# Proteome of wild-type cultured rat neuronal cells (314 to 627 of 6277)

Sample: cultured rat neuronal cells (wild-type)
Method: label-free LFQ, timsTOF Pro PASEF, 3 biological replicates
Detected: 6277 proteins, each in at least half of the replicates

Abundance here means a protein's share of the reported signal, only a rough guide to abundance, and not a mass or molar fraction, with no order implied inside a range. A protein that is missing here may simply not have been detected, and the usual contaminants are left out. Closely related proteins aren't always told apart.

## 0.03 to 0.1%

| gene name | accession | name |
| --- | --- | --- |
| A0A0G2K1L8 | A0A0G2K1L8 |  |
| Aacs | Q9JMI1 | Acetoacetyl-CoA synthetase |
| Abca2 | Q9ESR9 | ATP-binding cassette sub-family A member 2 |
| Acaa2 | P13437 | 3-ketoacyl-CoA thiolase, mitochondrial |
| Acadl | P15650 | Long-chain specific acyl-CoA dehydrogenase, mitochondrial |
| Acp1 | P41498 | Low molecular weight phosphotyrosine protein phosphatase |
| Actn4 | Q9QXQ0 | Alpha-actinin-4 |
| Actr1a | P85515 | Alpha-centractin |
| Actr2 | Q5M7U6 | Actin-related protein 2 |
| Ahcyl2 | D3ZWL6 | Adenosylhomocysteinase |
| Akap6 | Q9WVC7 | A-kinase anchor protein 6 |
| Akr1a1 | P51635 | Aldo-keto reductase family 1 member A1 |
| Aldh2 | P11884 | Aldehyde dehydrogenase, mitochondrial |
| Aldh9a1 | Q9JLJ3 | 4-trimethylaminobutyraldehyde dehydrogenase |
| Anapc2 | B2RYJ1 | Anaphase-promoting complex subunit 2 |
| Anp32a | P49911 | Acidic leucine-rich nuclear phosphoprotein 32 family member A |
| Anp32b | Q9EST6 | Acidic leucine-rich nuclear phosphoprotein 32 family member B |
| Anp32e | Q5XIE0 | Acidic leucine-rich nuclear phosphoprotein 32 family member E |
| Anxa11 | Q5XI77 | Annexin |
| Anxa4 | P55260 | Annexin A4 |
| Anxa7 | Q6IRJ7 | Annexin |
| Ap1m1 | Q32Q06 | AP-1 complex subunit mu-1 |
| Ap2b1 | P62944 | AP-2 complex subunit beta |
| Apex1 | P43138 | DNA repair nuclease/redox regulator APEX1 |
| App | P08592 | Amyloid-beta precursor protein |
| Aprt | P36972 | Adenine phosphoribosyltransferase |
| Arf4 | P61751 | ADP-ribosylation factor 4 |
| Arl8a | D3ZPP2 | ADP-ribosylation factor like GTPase 8A |
| Arpc1b | O88656 | Actin-related protein 2/3 complex subunit 1B |
| Asah1 | Q6P7S1 | Acid ceramidase |
| Asns | P49088 | Asparagine synthetase [glutamine-hydrolyzing] |
| Atic | O35567 | Bifunctional purine biosynthesis protein ATIC |
| Atp1b3 | Q63377 | Sodium/potassium-transporting ATPase subunit beta-3 |
| Atp5f1d | P35434 | ATP synthase F(1) complex subunit delta, mitochondrial |
| Atp5mf | D3ZAF6 | ATP synthase F(0) complex subunit f, mitochondrial |
| Atp5mk | Q9JJW3 | ATP synthase F(0) complex subunit k, mitochondrial |
| Atp5pd | P31399 | ATP synthase peripheral stalk subunit d, mitochondrial |
| Atp6v0a1 | P25286 | V-type proton ATPase 116 kDa subunit a 1 |
| Atp6v1g1 | B2GUV5 | V-type proton ATPase subunit G |
| Atxn10 | Q9ER24 | Ataxin-10 |
| Aurkb | O55099 | Aurora kinase B |
| Bag3 | Q156J1 | BAG family molecular chaperone regulator 3 |
| Bcap31 | Q6AY58 |  |
| Blmh | P70645 | Bleomycin hydrolase |
| Blvrb | B5DF65 |  |
| Bsg | P26453 | Basigin |
| C1qbp | O35796 | Complement component 1 Q subcomponent-binding protein, mitochondrial |
| Cadm1 | Q6AYP5 | Cell adhesion molecule 1 |
| Capn1 | P97571 | Calpain-1 catalytic subunit |
| Capn2 | Q07009 | Calpain-2 catalytic subunit |
| Capns1 | Q64537 | Calpain small subunit 1 |
| Caprin1 | Q5M9G3 | Caprin-1 |
| Ccdc136 | D4AAR7 | Coiled-coil domain containing 136 |
| Cct5 | Q68FQ0 | T-complex protein 1 subunit epsilon |
| Cct6a | Q3MHS9 | T-complex protein 1 subunit zeta |
| Cct7 | D4AC23 | T-complex protein 1 subunit eta |
| Cd151 | Q9QZA6 | CD151 antigen |
| Cdc42 | Q8CFN2 | Cell division control protein 42 homolog |
| Cdipt | P70500 | CDP-diacylglycerol--inositol 3-phosphatidyltransferase |
| Chga | P10354 | Chromogranin-A |
| Chmp4b | M0RCH6 | Charged multivesicular body protein 4B |
| Cisd1 | B0K020 | CDGSH iron-sulfur domain-containing protein 1 |
| Ckap4 | D3ZH41 | Cytoskeleton-associated protein 4 |
| Cltb | P08082 | Clathrin light chain B |
| Cox6c2/Cox6c1 | P11951 | Cytochrome c oxidase subunit 6C-2 |
| Cpq | Q6IRK9 | Carboxypeptidase Q |
| Cpt1a | P32198 | Carnitine O-palmitoyltransferase 1, liver isoform |
| Cr1l | Q63135 | Complement component receptor 1-like protein |
| Crmp1 | Q62950 | Dihydropyrimidinase-related protein 1 |
| Ctsb | P00787 | Cathepsin B |
| Cttn | D3ZGE6 | Src substrate cortactin |
| Cyb5r3 | P20070 | NADH-cytochrome b5 reductase 3 |
| Cyc1 | D3ZFQ8 | Cytochrome c-1 |
| Ddost | Q641Y0 | Dolichyl-diphosphooligosaccharide--protein glycosyltransferase 48 kDa subunit |
| Ddx3y | A0A0G2K719 |  |
| Ddx5 | Q6AYI1 | Probable ATP-dependent RNA helicase DDX5 |
| Dlat | P08461 | Dihydrolipoyllysine-residue acetyltransferase component of pyruvate dehydrogenase complex, mitochondrial |
| Dld | Q6P6R2 | Dihydrolipoyl dehydrogenase, mitochondrial |
| Dnpep | Q4V8H5 | Aspartyl aminopeptidase |
| Dpp7 | Q9EPB1 | Dipeptidyl peptidase 2 |
| Dtd1 | B0K014 | D-tyrosyl-tRNA(Tyr) deacylase |
| Dync1h1 | P38650 | Cytoplasmic dynein 1 heavy chain 1 |
| Eif1ax | B5DF60 | Eukaryotic translation initiation factor 4C |
| Eif2s1 | P68101 | Eukaryotic translation initiation factor 2 subunit 1 |
| Eif2s3/Eif2s3y | P81795 | Eukaryotic translation initiation factor 2 subunit 3, X-linked |
| Eif3a | Q1JU68 | Eukaryotic translation initiation factor 3 subunit A |
| Eif3b | Q4G061 | Eukaryotic translation initiation factor 3 subunit B |
| Eif3h | Q6P9U8 | Eukaryotic translation initiation factor 3 subunit H |
| Eif3i | B0BNA7 | Eukaryotic translation initiation factor 3 subunit I |
| Eif3l | G3V7G9 | Eukaryotic translation initiation factor 3 subunit L |
| Eif3m | D3ZAZ0 | Eukaryotic translation initiation factor 3 subunit M |
| Eif4a2 | Q5RKI1 | Eukaryotic initiation factor 4A-II |
| Eif4h | Q5XI72 | Eukaryotic translation initiation factor 4H |
| Eif6 | Q3KRD8 | Eukaryotic translation initiation factor 6 |
| Endod1 | D3ZIP8 | Endonuclease domain containing 1 |
| Enpp5 | P84039 | Ectonucleotide pyrophosphatase/phosphodiesterase family member 5 |
| Erc1 | A0A0G2JYT1 | ELKS/RAB6-interacting/CAST family member 1 |
| Erp29 | P52555 | Endoplasmic reticulum resident protein 29 |
| Ewsr1 | B1WC50 | EWS RNA-binding protein 1 |
| Fam162a | Q4QQV3 | Protein FAM162A |
| Fau | P62864 | Small ribosomal subunit protein eS30 |
| Fh | P14408 | Fumarate hydratase, mitochondrial |
| Flnb | D4A8D5 | Filamin B |
| Fus | Q5PQK2 | Fus RNA binding protein |
| G3bp1 | D3ZYS7 | Ras GTPase-activating protein-binding protein 1 |
| Galk1 | Q5RKH2 | Galactokinase |
| Ganab | D3ZAN3 | Glucosidase II alpha subunit |
| Gdi2 | P50399 | Rab GDP dissociation inhibitor beta |
| Glg1 | Q62638 | Golgi apparatus protein 1 |
| Glod4 | Q5I0D1 | Glyoxalase domain-containing protein 4 |
| Glud1 | P10860 | Glutamate dehydrogenase 1, mitochondrial |
| Gnao1 | P59215 | Guanine nucleotide-binding protein G(o) subunit alpha |
| Gnb1 | P54311 | Guanine nucleotide-binding protein G(I)/G(S)/G(T) subunit beta-1 |
| Gpd1 | O35077 | Glycerol-3-phosphate dehydrogenase [NAD(+)], cytoplasmic |
| Gsn | Q68FP1 | Gelsolin |
| Gstp1 | P04906 | Glutathione S-transferase P |
| H2aj/H2ac25 | P0C170 | Histone H2A type 1-E |
| Hacd3 | D4ABI7 | Very-long-chain (3R)-3-hydroxyacyl-CoA dehydratase |
| Hadhb | Q60587 | Trifunctional enzyme subunit beta, mitochondrial |
| Hars1 | Q4QQV4 | Histidine--tRNA ligase, cytoplasmic |
| Haus4 | Q6AYC0 | HAUS augmin-like complex, subunit 4 |
| Haus6 | A0A0G2K4Y6 | HAUS augmin like complex subunit 6 |
| Hdgfl3 | Q923W4 | Hepatoma-derived growth factor-related protein 3 |
| Hdhd2 | Q6AYR6 | Haloacid dehalogenase-like hydrolase domain-containing protein 2 |
| Hdlbp | Q9Z1A6 | Vigilin |
| Hist1h2bk | Q00715 | Histone H2B type 1 |
| Hk1 | P05708 | Hexokinase-1 |
| Hnrnpa1 | P04256 | Heterogeneous nuclear ribonucleoprotein A1 |
| Hnrnpu | Q6IMY8 | Heterogeneous nuclear ribonucleoprotein U |
| Hsd17b4 | P97852 | Peroxisomal multifunctional enzyme type 2 |
| Hsph1 | Q66HA8 | Heat shock protein 105 kDa |
| Hyou1 | Q63617 | Hypoxia up-regulated protein 1 |
| Idh2 | P56574 | Isocitrate dehydrogenase [NADP], mitochondrial |
| Idh3B | Q68FX0 | Isocitrate dehydrogenase [NAD] subunit beta, mitochondrial |
| Igfbp6 | P35572 | Insulin-like growth factor-binding protein 6 |
| Impact | Q5GFD9 | Protein IMPACT |
| Ina | P23565 | Alpha-internexin |
| Iqgap1 | B5DFH1 | Iqgap1 protein |
| Itga1 | P18614 | Integrin alpha-1 |
| L1cam | D3ZPC4 | Neural cell adhesion molecule L1 |
| Lamp1 | P14562 | Lysosome-associated membrane glycoprotein 1 |
| Ldlr | P35952 | Low-density lipoprotein receptor |
| Lgals3 | P08699 | Galectin-3 |
| Lnpep | P97629 | Leucyl-cystinyl aminopeptidase |
| Lpin3 | Q5EBA5 | phosphatidate phosphatase |
| Lrrc59 | Q5RJR8 | Leucine-rich repeat-containing protein 59 |
| Manf | P0C5H9 | Mesencephalic astrocyte-derived neurotrophic factor |
| Maoa | P21396 | Amine oxidase [flavin-containing] A |
| Map1lc3b | Q62625 | Microtubule-associated protein 1 light chain 3 beta |
| Map2k2 | P36506 | Dual specificity mitogen-activated protein kinase kinase 2 |
| Mapk3 | P21708 | Mitogen-activated protein kinase 3 |
| Mapre1 | Q66HR2 | Microtubule-associated protein RP/EB family member 1 |
| Mapt | P19332 | Microtubule-associated protein tau |
| Mcam | Q9EPF2 | Cell surface glycoprotein MUC18 |
| Me1 | P13697 | NADP-dependent malic enzyme |
| Me2 | D3ZJH9 | Malic enzyme |
| Mgst3 | D4ADS4 | Microsomal glutathione S-transferase 3 |
| Mpc2 | P38718 | Mitochondrial pyruvate carrier 2 |
| Msmo1 | O35532 | Methylsterol monooxygenase 1 |
| Mt-co1 | P05503 | Cytochrome c oxidase subunit 1 |
| Mt-nd1 | P03889 | NADH-ubiquinone oxidoreductase chain 1 |
| Mtch2 | B0BN52 | Mitochondrial carrier homolog 2 |
| Myh9 | Q62812 | Myosin-9 |
| Nans | B1WC26 | N-acetylneuraminate-9-phosphate synthase |
| Nars1 | F1LPV0 | Asparagine--tRNA ligase, cytoplasmic |
| Naxe | B0BNM1 | NAD(P)H-hydrate epimerase |
| Nedd4 | Q62940 | E3 ubiquitin-protein ligase NEDD4 |
| Nefl | P19527 | Neurofilament light polypeptide |
| Nefm | P12839 | Neurofilament medium polypeptide |
| Nipsnap3b | Q5M949 | Nipsnap homolog 3A (C. elegans) |
| Nisch | Q4G017 | Nischarin |
| Nmt1 | Q8K1Q0 | Glycylpeptide N-tetradecanoyltransferase 1 |
| Nsf | Q9QUL6 | Vesicle-fusing ATPase |
| Nt5dc2 | Q6Q0N3 | 5'-nucleotidase domain-containing protein 2 |
| Nucb1 | Q63083 | Nucleobindin-1 |
| Ogdh | Q5XI78 | 2-oxoglutarate dehydrogenase complex component E1 |
| Ola1 | A0JPJ7 | Obg-like ATPase 1 |
| Otub1 | B2RYG6 | Ubiquitin thioesterase OTUB1 |
| Pabpc1 | Q9EPH8 | Polyadenylate-binding protein 1 |
| Pafah1b2 | O35264 | Platelet-activating factor acetylhydrolase IB subunit alpha2 |
| Pafah1b3 | O35263 | Platelet-activating factor acetylhydrolase IB subunit alpha1 |
| Park7 | O88767 | Parkinson disease protein 7 homolog |
| Pdha1 | P26284 | Pyruvate dehydrogenase E1 component subunit alpha, somatic form, mitochondrial |
| Pdhb | P49432 | Pyruvate dehydrogenase E1 component subunit beta, mitochondrial |
| Pdlim1 | P52944 | PDZ and LIM domain protein 1 |
| Pdss2 | Q5U2R1 | All trans-polyprenyl-diphosphate synthase PDSS2 |
| Pfkl | P30835 | ATP-dependent 6-phosphofructokinase, liver type |
| Pgd | P85968 | 6-phosphogluconate dehydrogenase, decarboxylating |
| Phb2 | Q5XIH7 | Prohibitin-2 |
| Phyh | P57093 | Phytanoyl-CoA dioxygenase, peroxisomal |
| Pitpna | P16446 | Phosphatidylinositol transfer protein alpha isoform |
| Pnp | P85973 | Purine nucleoside phosphorylase |
| Ppa1 | F7EPH4 | inorganic diphosphatase |
| Ppfia3 | Q91Z79 | Liprin-alpha-3 |
| Ppp1ca | P62138 | Serine/threonine-protein phosphatase PP1-alpha catalytic subunit |
| Ppp4r4 | A0A0G2JV26 | Protein phosphatase 4, regulatory subunit 4 |
| Prdx4 | Q9Z0V5 | Peroxiredoxin-4 |
| Prdx5 | Q9R063 | Peroxiredoxin-5, mitochondrial |
| Prkar2a | P12368 | cAMP-dependent protein kinase type II-alpha regulatory subunit |
| Prkcsh | B1WC34 | Glucosidase 2 subunit beta |
| Prmt1 | Q63009 | Protein arginine N-methyltransferase 1 |
| Prps1 | P60892 | Ribose-phosphate pyrophosphokinase 1 |
| Psma2 | P17220 | Proteasome subunit alpha type-2 |
| Psma3 | P18422 | Proteasome subunit alpha type-3 |
| Psma5 | P34064 | Proteasome subunit alpha type-5 |
| Psmb1 | P18421 | Proteasome subunit beta type-1 |
| Psmb4 | P34067 | Proteasome subunit beta type-4 |
| Psmb5 | P28075 | Proteasome subunit beta type-5 |
| Psmb8 | A0A023IKI3 | Proteasome subunit beta type |
| Psmc1 | P62193 | 26S proteasome regulatory subunit 4 |
| Psmc3 | Q63569 | 26S proteasome regulatory subunit 6A |
| Psmc4 | Q63570 | 26S proteasome regulatory subunit 6B |
| Psmc5 | P62198 | 26S proteasome regulatory subunit 8 |
| Psmc6 | G3V6W6 | 26S proteasome regulatory subunit 10B |
| Psmd11 | F1LMZ8 | 26S proteasome non-ATPase regulatory subunit 11 |
| Psmd2 | Q4FZT9 | 26S proteasome non-ATPase regulatory subunit 2 |
| Psmd3 | Q5U2S7 |  |
| Psmd6 | Q6PCT9 | 26S proteasome non-ATPase regulatory subunit 6 |
| Psmd7 | D4AEH3 | Proteasome 26S subunit, non-ATPase 7 |
| Ptbp1 | Q00438 | Polypyrimidine tract-binding protein 1 |
| Purb | Q68A21 | Transcriptional regulator protein Pur-beta |
| Pygb | P53534 | Glycogen phosphorylase, brain form |
| Rab5c | B0BNK1 | small monomeric GTPase |
| Rab7a | P09527 | Ras-related protein Rab-7a |
| Ranbp2 | D4A054 | E3 SUMO-protein ligase RanBP2 |
| Rbm12b | D3ZM54 | RNA binding motif protein 12B |
| Rbm3 | Q925G0 | RNA-binding protein 3 |
| Reep5 | B2RZ37 | Receptor expression-enhancing protein 5 |
| Reep6 | Q5XI60 | Receptor expression-enhancing protein 6 |
| Rhoa | P61589 | Transforming protein RhoA |
| Rnh1 | P29315 | Ribonuclease inhibitor |
| Rnpep | O09175 | Aminopeptidase B |
| Rpl13a | P35427 | Large ribosomal subunit protein uL13 |
| Rpl18a | P62718 | Large ribosomal subunit protein eL20 |
| Rpl26 | P12749 | Large ribosomal subunit protein uL24 |
| Rpl28 | P17702 | Large ribosomal subunit protein eL28 |
| Rpl29 | P25886 | Large ribosomal subunit protein eL29 |
| Rpl34 | P11250 | Large ribosomal subunit protein eL34 |
| Rpl35a | P04646 | Large ribosomal subunit protein eL33 |
| Rpl37a | P61515 | Large ribosomal subunit protein eL43 |
| Rpl9 | P17077 | Large ribosomal subunit protein uL6 |
| Rpn2 | P25235 | Dolichyl-diphosphooligosaccharide--protein glycosyltransferase subunit 2 |
| Rps23 | P62268 | Small ribosomal subunit protein uS12 |
| Rps27l | P24051 | Small ribosomal subunit protein eS27-like |
| Rps28 | P62859 | Small ribosomal subunit protein eS28 |
| Rps5 | P24050 | Small ribosomal subunit protein uS7 |
| Rps6 | P62755 | Small ribosomal subunit protein eS6 |
| Sarnp | Q498U4 | SAP domain-containing ribonucleoprotein |
| Sars1 | Q6P799 | Serine--tRNA ligase, cytoplasmic |
| Scamp3 | E9PTW1 | Secretory carrier-associated membrane protein |
| Sdha | Q920L2 | Succinate dehydrogenase [ubiquinone] flavoprotein subunit, mitochondrial |
| Sec22b | Q4KM74 | Vesicle-trafficking protein SEC22b |
| Sec61b | B2RZD1 |  |
| Septin2 | Q91Y81 | Septin-2 |
| Septin5 | Q9JJM9 | Septin-5 |
| Septin7 | Q9WVC0 | Septin-7 |
| Serbp1 | Q6AXS5 | SERPINE1 mRNA-binding protein 1 |
| Setdb1 | D4A081 | Histone-lysine N-methyltransferase SETDB1 |
| Sfpq | Q4KM71 | Splicing factor proline/glutamine rich (Polypyrimidine tract binding protein associated) |
| Sfxn1 | Q63965 | Sideroflexin-1 |
| Shmt1 | Q6TXG7 | Serine hydroxymethyltransferase |
| Slc18a1 | Q01818 | Chromaffin granule amine transporter |
| Slc25a1 | P32089 | Tricarboxylate transport protein, mitochondrial |
| Slc25a11 | P97700 | Mitochondrial 2-oxoglutarate/malate carrier protein |
| Slc25a20 | P97521 | Mitochondrial carnitine/acylcarnitine carrier protein |
| Slc3a2 | Q794F9 | Amino acid transporter heavy chain SLC3A2 |
| Slc7a5 | Q63016 | Large neutral amino acids transporter small subunit 1 |
| Snap91 | A0A0G2K0B6 | Synaptosome associated protein 91 |
| Snrpd1 | B2RZB7 |  |
| Snrpd3 | M0R907 | Small nuclear ribonucleoprotein Sm D3 |
| Snrpe | D3ZSP1 | Small nuclear ribonucleoprotein E |
| Sptan1 | A0A0G2K1Y8 | Spectrin alpha chain, non-erythrocytic 1 |
| Sptbn1 | Q6XD99 | Spectrin beta chain |
| Sri | B0BNJ1 | LOC683667 protein |
| Srsf4 | G3V798 | Serine and arginine rich splicing factor 4 |
| St13 | P50503 | Hsc70-interacting protein |
| Stmn2 | P21818 | Stathmin-2 |
| Stxbp1 | P61765 | Syntaxin-binding protein 1 |
| Supt5h | E9PTB2 | Transcription elongation factor SPT5 |
| Syn2 | Q63537 | Synapsin-2 |
| Syncrip | M0R735 | Heterogeneous nuclear ribonucleoprotein Q |
| Tardbp | I6L9G6 |  |
| Tbca | Q6PEC1 | Tubulin-specific chaperone A |
| Tcp1 | P28480 | T-complex protein 1 subunit alpha |
| Tecr | Q64232 | Very-long-chain enoyl-CoA reductase |
| Tfg | Q6AYR1 | RCG52996, isoform CRA_a |
| Tmed2 | Q63524 | Transmembrane emp24 domain-containing protein 2 |
| Tmed7 | D3ZTX0 | Transmembrane emp24 domain-containing protein 7 |
| Tmem35a | Q6JAM9 | Novel acetylcholine receptor chaperone |
| Tmx1 | Q52KJ9 | Thioredoxin-related transmembrane protein 1 |
| Tmx4 | G3V912 | Thioredoxin-related transmembrane protein 4 |
| Tpm4 | P09495 | Tropomyosin alpha-4 chain |
| Trap1 | Q5XHZ0 | Heat shock protein 75 kDa, mitochondrial |
| Trim28 | O08629 | Transcription intermediary factor 1-beta |
| Trim37 | B5DF77 | E3 ubiquitin-protein ligase TRIM37 |
| Tsn | Q71SY3 | Translin |
| Ttll12 | D4A1Q9 | Tubulin tyrosine ligase like 12 |
| Tuba1c | Q6AYZ1 | Tubulin alpha-1C chain |
| Tubb2a | P85108 | Tubulin beta-2A chain |
| Tufm | P85834 | Elongation factor Tu, mitochondrial |
| Ube2l3 | B2RZA9 |  |
| Ube2v1 | D3ZFY8 | Ubiquitin conjugating enzyme E2 V1 |
| Ubr4 | Q2TL32 | E3 ubiquitin-protein ligase UBR4 |
| Uqcrc1 | Q68FY0 | Cytochrome b-c1 complex subunit 1, mitochondrial |
| Usp14 | Q5U2N2 | Ubiquitin carboxyl-terminal hydrolase |
| Vapa | Q9Z270 | Vesicle-associated membrane protein-associated protein A |
| Vdac2 | P81155 | Non-selective voltage-gated ion channel VDAC2 |
| Vdac3 | Q9R1Z0 | Non-selective voltage-gated ion channel VDAC3 |
| Vps26a | Q6AY86 | Vacuolar protein sorting-associated protein 26A |
| Vps29 | B2RZ78 | Vacuolar protein sorting-associated protein 29 |
| Vrk1 | Q6AYA2 | Serine/threonine-protein kinase VRK1 |
| Vwa5a | Q75WE7 | von Willebrand factor A domain-containing protein 5A |
| Wars1 | Q6P7B0 | Tryptophan--tRNA ligase, cytoplasmic |
| Wdr1 | Q5RKI0 | WD repeat-containing protein 1 |